Title: Tlcd3a, TLC domain-containing protein 3A, Mus musculus

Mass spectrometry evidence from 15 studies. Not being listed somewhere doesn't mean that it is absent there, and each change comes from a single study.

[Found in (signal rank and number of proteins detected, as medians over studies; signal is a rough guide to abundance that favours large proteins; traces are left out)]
• saliva [no. 600 of 2700 (1 study)]
• paw skin [no. 1900 of 6900 (2 studies, 1700 to 2200)]
• sciatic nerve [no. 3200 of 7100 (2 studies, 2900 to 3400)]
• colon [no. 3600 of 8800 (1 study)]
• colon epithelial cells [no. 2800 of 4700 (1 study)]
• intestinal epithelial cells [no. 3500 of 7300 (1 study)]
• NIH-3T3 cells [no. 3800 of 6800 (1 study)]
• pancreatic cancer cells [no. 4600 of 7100 (1 study)]

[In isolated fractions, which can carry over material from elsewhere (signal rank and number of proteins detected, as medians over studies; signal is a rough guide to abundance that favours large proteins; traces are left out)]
• small intestinal epithelial cells, membranes [no. 1700 of 6400 (1 study)]

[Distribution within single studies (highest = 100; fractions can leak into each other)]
• paw skin 100

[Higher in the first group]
• membrane fraction of bone marrow cells from INR leukemic mice co-cultured with bone marrow endothelial cells | Compound 27 Elovl1 inhibitor (7 days) vs vehicle | 1.7-fold (n=3)
• EpCAM+ colonic epithelial cells sorted from distal colon of C57BL/6 mice | CRM12 C. rodentium-attached cells (6 dpi) vs uninfected | 1.4-fold (n=3)
• mouse embryonic fibroblasts and early iPSC colonies during reprogramming with Yamanaka factors | CYLD-deficient vs wild-type, day 3 of reprogramming | 2-fold (n=3)
• mouse embryonic fibroblasts and early iPSC colonies during reprogramming with Yamanaka factors | CYLD-deficient vs wild-type, day 4 of reprogramming | 2.5-fold (n=3)
• mouse embryonic fibroblasts and early iPSC colonies during reprogramming with Yamanaka factors | day 3 vs day 0 of reprogramming, CYLD-deficient | 2.2-fold (n=3)
• cultured mouse keratinocytes co-cultured with dermal fibroblasts | Foxn1 overexpression vs GFP control, both in normoxia | 1.6-fold
• cultured mouse keratinocytes co-cultured with dermal fibroblasts | Foxn1 overexpression vs GFP control, both in hypoxia | 1.6-fold

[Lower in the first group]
• sciatic nerve of C57BL/6J mice | 14-week-old vs 4-week-old females | 2.4-fold (n=3)

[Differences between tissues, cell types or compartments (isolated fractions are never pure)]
• Mus musculus | brain capillary fraction vs whole brain lysate | quantified only in brain capillaries (n=4)